**Proteome of Corynebacterium glutamicum ATCC 13032 grown with regular iron in glucose minimal medium [1-224 of 1123]**

Corynebacterium glutamicum is a Gram-positive soil bacterium widely used for industrial amino acid production. Cells were grown in glucose minimal medium with a regular iron supply (36 µM) and harvested in late exponential phase. Crude cell extracts were digested and the proteins were quantified without labels by SWATH mass spectrometry.

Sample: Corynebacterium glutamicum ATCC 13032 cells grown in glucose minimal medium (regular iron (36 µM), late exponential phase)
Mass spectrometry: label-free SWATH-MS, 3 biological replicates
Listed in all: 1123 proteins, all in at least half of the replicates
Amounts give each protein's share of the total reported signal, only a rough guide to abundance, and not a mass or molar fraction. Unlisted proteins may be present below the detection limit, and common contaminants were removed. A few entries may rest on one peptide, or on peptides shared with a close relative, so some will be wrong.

62389394_group_cg0587, – tuf, elongation factor Tu — 2.1%
62391407_group_cg2840 – actA, butyryl-CoA:acetate coenzyme A transferase — 2%
62390242_group_cg1531 – rpsA, 30S ribosomal protein S1 — 1.8%
62390029_group_cg1290 – metE, 5-methyltetrahydropteroyltriglutamate--homocysteine methyltransferase — 1.8%
62390191_group_cg1479 – malP, maltodextrin phosphorylase — 1.5%
62389392_group_cg0582 – rpsG, 30S ribosomal protein S7 — 1.3%
62391635_group_cg3100 – dnaK, molecular chaperone Dnak — 1.2%
62389865_group_cg1111, – eno, phosphopyruvate hydratase — 1.2%
62389431_group_cg0630 – rplR, 50S ribosomal protein L18 — 1.1%
62390864_group_cg2221, – tsf, elongation factor Ts — 1.1%
62390170_group_cg1451 – serA, phosphoglycerate dehydrogenase — 1.1%
161486722_group_cg0593 – rpsJ, 30S ribosomal protein S10 — 1.1%
62389589_group_cg0802 – accBC, biotin carboxylase and biotin carboxyl carrier protein — 1.1%
62389404_group_cg0598 – rplB, 50S ribosomal protein L2 — 0.99%
62390100_group_cg1368 – atpD, ATP synthase subunit B — 0.96%
62389406_group_cg0600 – rplV, 50S ribosomal protein L22 — 0.93%
62389453_group_cg0654 – rpsD, 30S ribosomal protein S4 — 0.9%
62391605_group_cg3068, – fda, fructose-bisphosphate aldolase — 0.9%
62391400_group_cg2833 – cysK, O-acetylserine (thiol)-lyase — 0.87%
62389393_group_cg0583 – fusA, elongation factor EF-2 — 0.86%
161486721_group_cg0628 – rpsH, 30S ribosomal protein S8 — 0.86%
62390255_group_cg1551 – uspA1, universal stress protein UspA and related nucleotide-binding proteins — 0.78%
62391828_group_cg3306 – rplI, 50S ribosomal protein L9 — 0.77%
62390469_group_cg1790, – pgk, phosphoglycerate kinase — 0.77%
62390456_group_cg1774, – tkt, transketolase — 0.77%
62389407_group_cg0601 – rpsC, 30S ribosomal protein S3 — 0.74%
62389402_group_cg0596 – rplD, 50S ribosomal protein L4 — 0.74%
62389896_group_cg1145 – fumC, fumarate hydratase — 0.73%
62391205_group_cg2594 – rpmA, 50S ribosomal protein L27 — 0.72%
62390422_group_cg1737, – acn, aconitate hydratase — 0.71%
62389375_group_cg0564 – rplA, 50S ribosomal protein L1 — 0.7%
62391553_group_cg3011 – groEL, chaperonin groel — 0.66%
62389432_group_cg0631 – rpsE, 30S ribosomal protein S5 — 0.66%
62390891_group_cg2253 – rpsP, 30S ribosomal protein S16 — 0.66%
62389553_group_cg0766, – icd, isocitrate dehydrogenase — 0.65%
62389415_group_cg0610 – rplE, 50S ribosomal protein L5 — 0.62%
62390098_group_cg1366 – atpA, ATP synthase subunit A — 0.62%
62389383_group_cg0572 – rplJ, 50S ribosomal protein L10 — 0.6%
62391631_group_cg3096, – ald, alcohol degyhdrogenase — 0.59%
62389386_group_cg0576 – rpoB, DNA-directed RNA polymerase beta subunit — 0.57%
62391303_group_cg2708 – msiK1, ABC-type sugar transport system, ATPase component — 0.56%
62389401_group_cg0594 – rplC, 50S ribosomal protein L3 — 0.56%
62391046_group_cg2421 – sucB, dihydrolipoamide acetyltransferase — 0.56%
62389387_group_cg0577 – rpoC, DNA-directed RNA polymerase beta subunit — 0.54%
62391088_group_cg2466 – aceE, pyruvate dehydrogenase subunit E1 — 0.53%
62389726_group_cg0957, – fas-IB, fatty acid synthase — 0.53%
62389384_group_cg0573 – rplL, 50S ribosomal protein L7_L12 — 0.53%
62390924_group_cg2291, – pyk, pyruvate kinase — 0.53%
62390490_group_cg1811, – ihf, putative integration host factor cIHF — 0.49%
62389188_group_cg0350 – glxR, cAMP-dependent transcriptional regulator — 0.47%
62390865_group_cg2222 – rpsB, 30S ribosomal protein S2 — 0.47%
62389884_group_cg1133 – glyA, serine hydroxymethyltransferase — 0.46%
62389302_group_cg0482 – gpmA, phosphoglyceromutase — 0.44%
62390348_group_cg1656, – ndh, NADH dehydrogenase — 0.43%
62389596_group_cg0811 – dtsR2, acetyl_propionyl CoA carboxylase, beta subunit — 0.41%
62389543_group_cg0755 – metY, O-acetylhomoserine sulfhydrylase — 0.41%
62389409_group_cg0603 – rpmC, 50S ribosomal protein L29 — 0.4%
62391844_group_cg3323, – myo-inositol-1-phosphate synthase — 0.4%
62389758_group_cg0991 – rpmB, 50S ribosomal protein L28 — 0.39%
62391263_group_cg2658, – rpi, ribose-5-phosphate isomerase B — 0.39%
62389410_group_cg0604 – rpsQ, 30S ribosomal protein S17 — 0.38%
62389391_group_cg0581 – rpsL, 30S ribosomal protein S12 — 0.38%
62389430_group_cg0629 – rplF, 50S ribosomal protein L6 — 0.38%
62389755_group_cg0988 – rpsR, 30S ribosomal protein S18 — 0.37%
62389471_group_cg0674 – rpsI, 30S ribosomal protein S9 — 0.37%
62389489_group_cg0693 – groEL, 60 KDA chaperonin (protein CPN60) (groel protein) C-terminal fragment — 0.37%
62389454_group_cg0655 – rpoA, DNA-directed RNA polymerase alpha subunit — 0.36%
62389408_group_cg0602 – rplP, 50S ribosomal protein L16 — 0.36%
62389447_group_cg0648, – adk, adenylate kinase — 0.35%
62389646_group_cg0867, – ribosome-associated protein Y (PSrp-1) — 0.35%
62390989_group_cg2361 – divIVA, essential role in cell elongation — 0.35%
62390160_group_cg1437 – ilvC, ketol-acid reductoisomerase — 0.34%
62389434_group_cg0634 – rplO, 50S ribosomal protein L15 — 0.34%
62388929_group_cg0048 – ppiA, peptidyl-prolyl cis-trans isomerase B — 0.34%
62390285_group_cg1586 – argG, argininosuccinate synthase — 0.34%
62389470_group_cg0673 – rplM, 50S ribosomal protein L13 — 0.34%
62390243_group_cg1537 – ptsG, glucose-specific enzyme II BC component of PTS — 0.34%
62389597_group_cg0812 – dtsR1, acetyl_propionyl-CoA carboxylase beta chain — 0.32%
62389677_group_cg0898, – pyridoxine biosynthesis protein — 0.32%
62389486_group_cg0690 – groES, chaperonin 10 Kd subunit — 0.32%
62390347_group_cg1655 – thiM, hydroxyethylthiazole kinase — 0.32%
62389487_group_cg0691 – groEL', 60 KDA chaperonin (protein CPN60) (HSP60)-N-terminal fragment — 0.31%
62390199_group_cg1488 – leuD, isopropylmalate isomerase small subunit — 0.3%
62390875_group_cg2235 – rplS, 50S ribosomal protein L19 — 0.3%
62390815_group_cg2166 – gpsI, putative polyribonucleotide phosphorylase _ guanosine pentaphosphatesynthetase — 0.3%
62389719_group_cg0949 – gltA, citrate synthase — 0.29%
62389578_group_cg0791, – pyc, pyruvate carboxylase — 0.29%
62390324_group_cg1630 – odhI, essential for glutamine utilization, regulates ODH activity — 0.28%
62390773_group_cg2117 – ptsI, phosphoenolpyruvate:sugar phosphotransferase system enzymei — 0.28%
161486720_group_cg1280, – kgd, alpha-ketoglutarate decarboxylase — 0.27%
62390198_group_cg1487 – leuC, isopropylmalate isomerase large subunit — 0.27%
62389452_group_cg0653 – rpsK, 30S ribosomal protein S11 — 0.27%
62391764_group_cg3237, – sod, manganese superoxide dismutase — 0.27%
62391119_group_cg2499 – glyS, glycyl-tRNA synthetase — 0.26%
62391427_group_cg2862 – purL, phosphoribosylformylglycinamidine synthase subunit II — 0.25%
62391515_group_cg2963 – clpC, probable ATP-dependent protease (heat shock protein) — 0.25%
62389413_group_cg0608 – rplN, 50S ribosomal protein L14 — 0.25%
62390071_group_cg1337, – hom, homoserine dehydrogenase — 0.24%
62390457_group_cg1776, – tal, transaldolase — 0.24%
62388967_group_cg0095 – bioB, biotin synthase — 0.23%
62391053_group_cg2429 – glnA, glutamine synthetase I — 0.23%
62390492_group_cg1813 – carB, carbamoyl-phosphate synthase large subunit — 0.22%
62389405_group_cg0599 – rpsS, 30S ribosomal protein S19 — 0.22%
62391507_group_cg2954 – cynT, carbonic anhydrase — 0.22%
62390099_group_cg1367 – atpG, ATP synthase subunit C — 0.22%
62391588_group_cg3047 – ackA, acetate_propionate kinase — 0.22%
62389269_group_cg0446 – sdhA, succinate dehydrogenase — 0.22%
62389150_group_cg0307, – asd, aspartate-semialdehyde dehydrogenase — 0.21%
62390155_group_cg1432 – ilvD, dihydroxy-acid dehydratase — 0.21%
62389661_group_cg0882, – hypothetical protein cg0882 — 0.21%
62390965_group_cg2337, – similar to methionine synthase II (cobalamin-independent) — 0.21%
62390825_group_cg2176 – infB, translation initiation factor IF-2 — 0.21%
62390259_group_cg1556, – hypothetical protein cg1556 — 0.2%
62391642_group_cg3107 – adhA, Zn-dependent alcohol dehydrogenase — 0.2%
62390447_group_cg1764 – sufB, Fe-S cluster assembly protein — 0.2%
62389455_group_cg0656 – rplQ, 50S ribosomal protein L17 — 0.2%
62389374_group_cg0563 – rplK, 50S ribosomal protein L11 — 0.2%
62390841_group_cg2192, – mqo, malate:quinone oxidoreductase — 0.2%
62389414_group_cg0609 – rplX, 50S ribosomal protein L24 — 0.19%
62389149_group_cg0306 – lysC, aspartate kinase — 0.19%
62391724_group_cg3195, – flavin-containing monooxygenase (FMO) — 0.19%
62390994_group_cg2366 – ftsZ, cell division protein FtsZ — 0.19%
62390445_group_cg1762 – sufC, Fe-S cluster assembly ATPase — 0.19%
62389498_group_cg0703 – guaA, bifunctional GMP synthase_glutamine amidotransferase protein — 0.19%
62391294_group_cg2695 – ABC-type transport system, ATPase component — 0.19%
62390087_group_cg1354, – rho, transcription termination factor Rho — 0.19%
62389968_group_cg1228 – ykoD, duplicated ATPase component YkoD of energizing module of thiamin-regulated ECF transporter for hydroxymethylpyrimidine — 0.19%
62391830_group_cg3308 – rpsF, 30S ribosomal protein S6 — 0.19%
62390467_group_cg1787, – ppc, phosphoenolpyruvate carboxylase — 0.19%
62391511_group_cg2958 – butA, L-2,3-butanediol dehydrogenase_acetoin reductase — 0.18%
62389905_group_cg1157, – fbp, class II, essential for gluconeogenesis — 0.18%
62391197_group_cg2586 – proA, gamma-glutamyl phosphate reductase — 0.18%
62391186_group_cg2573 – rpsT, 30S ribosomal protein S20 — 0.18%
62389205_group_cg0371 – cspA2, cold-shock protein CSPA — 0.18%
62389723_group_cg0953 – mctC, monocarboxylic acid transporter — 0.18%
62391537_group_cg2988, – ppa, inorganic pyrophosphatase — 0.17%
62391301_group_cg2705 – amyE, maltose-binding protein precursor — 0.17%
62391589_group_cg3048, – pta, phosphate acetyltransferase — 0.17%
62390158_group_cg1435 – ilvB, acetolactate synthase I large subunit — 0.17%
62389450_group_cg0651 – infA, translation initiation factor IF-1 — 0.17%
62391591_group_cg3050, – acyltransferase — 0.17%
62390830_group_cg2181 – ABC-type peptide transport system, secreted component — 0.17%
62391937_group_cg3422 – trxB, thioredoxin reductase — 0.16%
62391754_group_cg3227 – lldD, quinone-dependent L-lactate dehydrogenase LldD — 0.16%
62390518_group_cg1841 – aspS, aspartyl-tRNA synthetase — 0.16%
62390801_group_cg2151, – similar to phage shock protein A — 0.16%
62390335_group_cg1643, – gnd, 6-phosphogluconate dehydrogenase — 0.16%
62391781_group_cg3255 – uspA3, universal stress protein family — 0.15%
62389577_group_cg0790 – lpdA, dihydrolipoamide dehydrogenase — 0.15%
62389640_group_cg0860 – sahH, S-adenosyl-L-homocysteine hydrolase — 0.15%
62391855_group_cg3335 – malE, malic enzyme — 0.15%
62390786_group_cg2132, – hypothetical protein cg2132 — 0.15%
62390096_group_cg1364 – atpF, ATP synthase subunit B — 0.15%
62391112_group_cg2492 – glmS, D-fructose-6-phosphate amidotransferase — 0.15%
62391422_group_cg2856 – purM, phosphoribosylaminoimidazole synthetase — 0.15%
62389538_group_cg0750 – folD, methylenetetrahydrofolate dehydrogenase — 0.15%
62391334_group_cg2743, – fas-IA, fatty acid synthase — 0.15%
62391138_group_cg2523 – malQ, 4-alpha-glucanotransferase — 0.15%
62389451_group_cg0652 – rpsM, 30S ribosomal protein S13 — 0.14%
62390068_group_cg1334 – lysA, diaminopimelate decarboxylase — 0.14%
62391437_group_cg2876 – purB, adenylosuccinate lyase — 0.14%
62391650_group_cg3114 – cysN, sulfate adenyltransferase subunit 1 — 0.14%
62391428_group_cg2863 – purQ, phosphoribosylformylglycinamidine synthase subunit I — 0.14%
62389573_group_cg0786, – upp, uracil phosphoribosyltransferase — 0.14%
62390412_group_cg1726 – mutB, methylmalonyl-CoA mutase, small subunit — 0.14%
62389495_group_cg0700 – guaB3, inositol-5-monophosphate dehydrogenase — 0.14%
62391173_group_cg2560 – aceA, isocitrate lyase — 0.14%
62390159_group_cg1436 – ilvN, acetolactate synthase small subunit — 0.14%
62391456_group_cg2900, – ddh, meso-diaminopimelate dehydrogenase — 0.13%
62390146_group_cg1420 – gatB, aspartyl_glutamyl-tRNA amidotransferase subunit B — 0.13%
62391223_group_cg2613, – mdh, malate dehydrogenase — 0.13%
62389958_group_cg1216 – nadA, quinolinate synthetase — 0.13%
62389566_group_cg0779 – trpS, tryptophanyl-tRNA synthetase — 0.13%
62390446_group_cg1763 – sufD, Fe-S cluster assembly membrane protein — 0.13%
62389761_group_cg0994 – rpmE, 50S ribosomal protein L31 — 0.13%
62390811_group_cg2161 – dapA, dihydrodipicolinate synthase — 0.13%
62390862_group_cg2217, – frr, ribosome releasing factor — 0.13%
62389217_group_cg0387 – adhE, putative zinc-type alcohol dehydrogenase transmembrane — 0.13%
62390810_group_cg2160, – hydrolase of metallo-beta-lactamase superfamily — 0.13%
62389718_group_cg0948 – serC, phosphoserine aminotransferase — 0.13%
62390411_group_cg1725 – mutA, methylmalonyl-CoA mutase, subunit — 0.13%
62390265_group_cg1565 – rplT, 50S ribosomal protein L20 — 0.13%
62388905_group_cg0015 – gyrA, DNA gyrase subunit A — 0.13%
62391711_group_cg3179 – fadD2, acyl-CoA synthase — 0.12%
62391655_group_cg3119 – cysJ, probable sulfite reductase (flavoprotein) — 0.12%
62391059_group_cg2437 – thrC, threonine synthase — 0.12%
62391255_group_cg2647, – tig, trigger factor — 0.12%
62390627_group_cg1966, – hypothetical protein cg1966 — 0.12%
62390097_group_cg1365 – atpH, ATP synthase subunit D — 0.12%
62390134_group_cg1404 – gatA, glutamyl-tRNA amidotransferase subunit A — 0.12%
62391266_group_cg2662 – pepN, aminopeptidase N — 0.12%
62390179_group_cg1463 – gltX, glutamyl-tRNA synthetase — 0.12%
62389807_group_cg1046 – ppk2A, polyphosphate kinase — 0.12%
62389295_group_cg0475, – hypothetical protein cg0475 — 0.12%
62391506_group_cg2953 – xylC, benzaldehyde dehydrogenase — 0.12%
62390863_group_cg2218 – pyrH, uridylate kinase — 0.12%
62391534_group_cg2985, – hpt, hypoxanthine-guanine phosphoribosyltransferase — 0.12%
62390189_group_cg1476 – thiC, thiamine biosynthesis protein ThiC — 0.12%
161486723_group_cg0303 – leuA, 2-isopropylmalate synthase — 0.12%
62390480_group_cg1801, – rpe, ribulose-phosphate 3-epimerase — 0.11%
62391365_group_cg2782, – ftn, ferritin-like protein — 0.11%
62390137_group_cg1409 – pfkA, 6-phosphofructokinase — 0.11%
62390113_group_cg1382 – glgE, putative alpha-amylase — 0.11%
62391327_group_cg2735, – hypothetical protein cg2735 — 0.11%
62390834_group_cg2185 – proS, prolyl-tRNA synthetase — 0.11%
62389300_group_cg0480 – fadD5, acyl-coA synthase — 0.11%
62391380_group_cg2800, – pgm, phosphoglucomutase — 0.11%
62390987_group_cg2359 – ileS, isoleucyl-tRNA synthetase — 0.11%
62389246_group_cg0418, – putative aminotransferase — 0.11%
62389630_group_cg0849 – rmlA2, GDP-mannose pyrophosphorylase — 0.11%
62391030_group_cg2404 – qcrA1, rieske iron-sulfur protein — 0.11%
62391086_group_cg2464, – hypothetical protein cg2464 — 0.11%
62391018_group_cg2391 – aroG, phospho-2-dehydro-3-deoxyheptonate aldolase — 0.11%
62390791_group_cg2137 – gluB, glutamate secreted binding protein — 0.11%
62391524_group_cg2974 – lysS, lysyl-tRNA synthetase — 0.1%
62391516_group_cg2964 – guaB1, inositol-5-monophosphate dehydrogenase — 0.1%
62389403_group_cg0597 – rplW, 50S ribosomal protein L23 — 0.1%
62391839_group_cg3318, – uncharacterized enzyme involved in biosynthesis of extracellular polysaccharides — 0.1%
62389762_group_cg0995 – rpmF, 50S ribosomal protein L32 — 0.1%
62391560_group_cg3018, – hypothetical protein cg3018 — 0.1%
62389652_group_cg0873 – aroA, 3-phosphoshikimate 1-carboxyvinyltransferase — 0.1%
62391369_group_cg2786 – nrdE, ribonucleotide-diphosphate reductase alpha subunit — 0.1%
62389830_group_cg1072 – rplY, 50S ribosomal protein L25 — 0.1%
62389741_group_cg0973, – pgi, glucose-6-phosphate isomerase — 0.1%

Elongation factor Tu and many ribosomal proteins rank near the top, as expected for a fast-growing bacterium. Glycolytic enzymes such as enolase, fructose-bisphosphate aldolase, phosphoglycerate kinase and pyruvate kinase are also prominent. So is the cobalamin-independent methionine synthase MetE.